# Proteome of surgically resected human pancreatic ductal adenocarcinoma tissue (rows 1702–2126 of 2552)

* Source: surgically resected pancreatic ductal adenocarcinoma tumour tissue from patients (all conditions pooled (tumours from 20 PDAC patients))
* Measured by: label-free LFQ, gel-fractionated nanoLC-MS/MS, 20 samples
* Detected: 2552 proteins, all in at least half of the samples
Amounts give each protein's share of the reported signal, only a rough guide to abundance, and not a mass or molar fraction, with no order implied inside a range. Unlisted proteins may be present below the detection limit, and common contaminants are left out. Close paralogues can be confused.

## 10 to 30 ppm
symbol,protein_id
ABCE1,P61221
ABCF1,Q8NE71
ABHD10,Q9NUJ1
ABI3BP,Q7Z7G0
ACAD9,Q9H845
ACP2,P11117
ACSF2,Q96CM8
ACSL3,O95573
ACTR1B,P42025
ADA,P00813
ADAM10,O14672
ADAR,P55265
ADGRE5/ADGRE2,P48960
ADI1,Q9BV57
ADK,P55263
ADRM1,Q16186
AFG3L2,Q9Y4W6
AGFG1,P52594
AGPS,O00116
ALCAM,Q13740
ALDH1L2,Q3SY69
ALYREF,Q86V81
AMY2A,P04746
ANG,P03950
ANKFY1,Q9P2R3
ANP32E,Q9BTT0
ANXA8/ANXA8L1,P13928
AP3M1/AP3M2,Q9Y2T2
AP3S1,Q92572
ARFGAP1,Q8N6T3
ARL6IP1,Q15041
ARL8A,Q96BM9
ARPC5L,Q9BPX5
ATAD3A,Q9NVI7
ATP6V0A1,Q93050
BAG3,O95817
BCAM,P50895
BID,P55957
BLMH,Q13867
BZW2,Q9Y6E2
CAPS,Q13938
CARM1,Q86X55
CASK,O14936
CASP3,P42574
CCDC6,Q16204
CCS,O14618
CD276,Q5ZPR3
CD2AP,Q9Y5K6
CD5L,O43866
CD99,P14209
CDA,P32320
CDH11,P55287
CDK5RAP3,Q96JB5
CGN,Q9P2M7
CHCHD2/CHCHD2P9,Q9Y6H1
CHD4/CHD5,Q14839
CHP1,Q99653
CIB1,Q99828
CMAS,Q8NFW8
CNRIP1,Q96F85
COASY,Q13057
COMMD3,Q9UBI1
COPS2,P61201
COPS5,Q92905
COPS8,Q99627
CPQ,Q9Y646
CPSF6,Q16630
CPSF7,Q8N684
CPT2,P23786
CRTAP,O75718
CSDE1,O75534
CSNK2B,P67870
CTSA,P10619
CUL2,Q13617
CUL3,Q13618
CYBA,P13498
CYP2S1,Q96SQ9
DCTD,P32321
DCTN3,O75935
DEK,P35659
DERL1,Q9BUN8
DFFA,O00273
DNAJB1,P25685
DNAJC10,Q8IXB1
DNAJC3,Q13217
DNAJC8,O75937
DPYD,Q12882
DUSP23,Q9BVJ7
DYNC1LI1,Q9Y6G9
EBP,Q15125
EEF1E1,O43324
EIF2A,Q9BY44
EIF2B1,Q14232
EIF5,P55010
ENDOD1,O94919
ENPEP,Q07075
EPS15L1,Q9UBC2
EPS8L2,Q9H6S3
ERMP1,Q7Z2K6
ESYT2,A0FGR8
EXOC4,Q96A65
F11R,Q9Y624
FABP3,P05413
FAH,P16930
FAM98B,Q52LJ0
FARSA,Q9Y285
FILIP1L,Q4L180
FKBP5,Q13451
FLII,Q13045
FNTA,P49354
FXR1,P51114
GBP2,P32456
GDA,Q9Y2T3
GIMAP4/GIMAP6,Q9NUV9
GLRX3,O76003
GMDS,O60547
GNA13,Q14344
GNS,P15586
GOLGA2,Q08379
GOLGA3,Q08378
GOLIM4,O00461
GOSR1,O95249
GRIPAP1,Q4V328
GRPEL1,Q9HAV7
GYG1,P46976
H1-10,Q92522
HACD3,Q9P035
HINT3,Q9NQE9
HK2,P52789
HLA-DPB1,P04440
HMGA1,P17096
HMOX2,P30519
HOOK3,Q86VS8
HSD17B11,Q8NBQ5
HSPA2,P54652
HTATIP2,Q9BUP3
HTRA1,Q92743
IAH1,Q2TAA2
IGF2R,P11717
IGFBP3,P17936
IGHV3-49,A0A0A0MS15
IGKV1-17,P01599
IGKV1-8/IGKV1-9/IGKV1-27,A0A0C4DH67
IGLV1-40,P01703
IL18,Q14116
IL1RN,P18510
IPO7,O95373
ISOC1,Q96CN7
ISYNA1,Q9NPH2
KIAA1217,Q5T5P2
KLKB1/GZMH,P03952
LACTB,P83111
LBP,P18428
LBR,Q14739
LETM1,O95202
LGMN,Q99538
LHPP,Q9H008
LMOD1/FRMPD3,P29536
LOX,P28300
LRBA/NBEA,P50851
LYN,P07948
LYPLAL1,Q5VWZ2
MAP1S,Q66K74
MAPK14,Q16539
MARCKSL1,P49006
MAVS,Q7Z434
MBNL1/MBNL3,Q9NR56
MCCC2,Q9HCC0
MCTS1,Q9ULC4
MDK,P21741
MECP2,P51608
MESD,Q14696
METAP2,P50579
MIA2,Q96PC5
MISP,Q8IVT2
MIX23,Q4VC31
MMP7,P09237
MOB4,Q9Y3A3
MPI,P34949
MUC13,Q9H3R2
MYG1,Q9HB07
MYO18A,Q92614
MYO1B,O43795
NAGA,P17050
NAPG,Q99747
NASP,P49321
NCKAP1,Q9Y2A7
NCSTN,Q92542
NDUFA12,Q9UI09
NDUFB10,O96000
NDUFB3,O43676
NDUFB8,O95169
NDUFS6,O75380
NECAP2,Q9NVZ3
NHERF2,Q15599
NHLRC2,Q8NBF2
NME3,Q13232
NMI,Q13287
NMT1,P30419
NT5C2,P49902
NUDCD2,Q8WVJ2
NUDT3,O95989
NUP62,P37198
NUP98,P52948
OAS3,Q9Y6K5
OAT,P04181
OSBP/OSBP2,P22059
OSTC,Q9NRP0
OXCT1/OXCT2,P55809
PAIP1,Q9H074
PAPSS1,O43252
PAPSS2,O95340
PAXX,Q9BUH6
PBLD,P30039
PCCA,P05165
PDAP1,Q13442
PDCD5,O14737
PDP1,Q9P0J1
PDPR,Q8NCN5
PFDN6,O15212
PFKM,P08237
PGM2L1,Q6PCE3
PHF5A,Q7RTV0
PLEKHO2,Q8TD55
PLXNB2/PLXNB1,O15031
PMM2/PMM1,O15305
PMPCA,Q10713
PON2,Q15165
PPCS,Q9HAB8
PPIF,P30405
PPIH,O43447
PPM1G,O15355
PPP1R18,Q6NYC8
PRKAG1/PRKAG2,P54619
PRKG1,Q13976
PRKRA,O75569
PRMT5,O14744
PROS1,P07225
PRPS1,P60891
PRXL2A,Q9BRX8
PSMB7,Q99436
PSMF1,Q92530
PSPC1,Q8WXF1
PTER,Q96BW5
PTPN1,P18031
PTPN11,Q06124
PURB,Q96QR8
PXDN,Q92626
PYCR1,P32322
QNG1,Q5T6V5
RAB13/RAB15,P51153
RAB27B,O00194
RABGGTA,Q92696
RAD50,Q92878
RANBP2/RGPD1/RGPD2/…,P49792
RANGAP1,P46060
RAP2B/RAP2A,P61225
RARRES2,Q99969
RBBP7,Q16576
RBBP9,O75884
RBM4,Q9BWF3
RDX,P35241
REG3A,Q06141
RELA,Q04206
RFTN1,Q14699
RHEB,Q15382
RMDN1,Q96DB5
RO60,P10155
ROCK2,O75116
RPA1,P27694
RPL19,P84098
RPL27A,P46776
RPL38,P63173
RPL9,P32969
RPS28,P62857
RPS29,P62273
RPS6KA3/RPS6KA6,P51812
S100A12,P80511
SACM1L,Q9NTJ5
SARG,Q9BW04
SBDS,Q9Y3A5
SCCPDH,Q8NBX0
SCGN,O76038
SCPEP1,Q9HB40
SDF4,Q9BRK5
SEC23IP,Q9Y6Y8
SEL1L,Q9UBV2
SEPTIN10,Q9P0V9
SEPTIN6,Q14141
SFRP4,Q6FHJ7
SGTA,O43765
SH3BGRL2,Q9UJC5
SH3GL1/SH3GL3,Q99961
SH3GLB2,Q9NR46
SIAE,Q9HAT2
SKIC8,Q9GZS3
SLC25A20,O43772
SLK,Q9H2G2
SMARCC2,Q8TAQ2
SMC3,Q9UQE7
SMU1,Q2TAY7
SNRPA1,P09661
SNX27,Q96L92
SNX5,Q9Y5X3
SQSTM1,Q13501
SRC,P12931
SRRM2,Q9UQ35
SRSF10/SRSF12,O75494
SSR1,P43307
SSRP1,Q08945
STAT6,P42226
STING1,Q86WV6
STK4,Q13043
STXBP2,Q15833
SUPT16H,Q9Y5B9
SURF4,O15260
SYNJ2BP,P57105
TCIRG1,Q13488
TECR,Q9NZ01
THBS4,P35443
TIMM44,O43615
TIMP2,P16035
TJP1,Q07157
TJP2,Q9UDY2
TLN2,Q9Y4G6
TMED3,Q9Y3Q3
TMEM165,Q9HC07
TMEM205,Q6UW68
TMEM33,P57088
TMEM63A,O94886
TNXB/TNXA/TIFA,P22105
TOLLIP,Q9H0E2
TOMM22,Q9NS69
TPP2,P29144
TRIM29,Q14134
TSFM,P43897
TUBG1/TUBG2,P23258
TYROBP,O43914
UBA7,P41226
UBAP2L,Q14157
UBE2Z,Q9H832
UBLCP1,Q8WVY7
UBR4,Q5T4S7
USP7,Q93009
VAMP2,P63027
VIL1/AVIL,P09327
VPS13C,Q709C8
VPS25,Q9BRG1
VPS26B,Q4G0F5
VPS28,Q9UK41
VPS4B/FIGNL1,O75351
VTA1,Q9NP79
VWA5A,O00534
WASF2,Q9Y6W5
WASHC5,Q12768
WDFY1,Q8IWB7
YAP1,P46937
ZC3HAV1,Q7Z2W4
ZMPSTE24,O75844
ZNF185,O15231

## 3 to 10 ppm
symbol,accession
ABHD11,Q8NFV4
ABI1,Q8IZP0
AGL,P35573
ALDOB,P05062
ALG5,Q9Y673
BIN1,O00499
C11orf54,Q9H0W9
C1QTNF5,Q9BXJ0
CBX1,P83916
CCDC22,O60826
CDC42BPB,Q9Y5S2
COPS3,Q9UNS2
CPN2,P22792
CPOX,P36551
CRAT,P43155
CSTF1,Q05048
DNAJC13,O75165
DTD1,Q8TEA8
EIF5B,O60841
EPB41L3,Q9Y2J2
ETFDH,Q16134
FAHD1,Q6P587
GLA,P06280
GPD1L,Q8N335
GTF2I/GTF2IRD2/GTF2IRD2B,P78347
HBG1,P69891
HSD17B12,Q53GQ0
IDH3B,O43837
JAGN1,Q8N5M9
KIF13B/KIF13A,Q9NQT8
MAGT1,Q9H0U3
MAN2C1,Q9NTJ4
MAPRE2,Q15555
MSRA,Q9UJ68
MTA2,O94776
NIBAN1,Q9BZQ8
NIF3L1,Q9GZT8
NUP214,P35658
OGT,O15294
PALM2AKAP2,Q9Y2D5
PFDN5,Q99471
PLBD2,Q8NHP8
PODN,Q7Z5L7
PPM1F,P49593
RAD23A,P54725
SCRN2,Q96FV2
SERPINA5,P05154
SMARCA5,O60264
STAU1,O95793
SULT1A4/SULT1A3,P0DMN0
SUN1,O94901
SWAP70,Q9UH65
TAF15,Q92804
TCEA1/TCEA2,P23193
THYN1,Q9P016
TIAL1,Q01085
TMBIM1,Q969X1
TRIM21,P19474
TRIOBP,Q9H2D6
TRIP10,Q15642
UMPS,P11172
VAC14,Q08AM6
VPS18,Q9P253
XRN2,Q9H0D6
ZNF207,O43670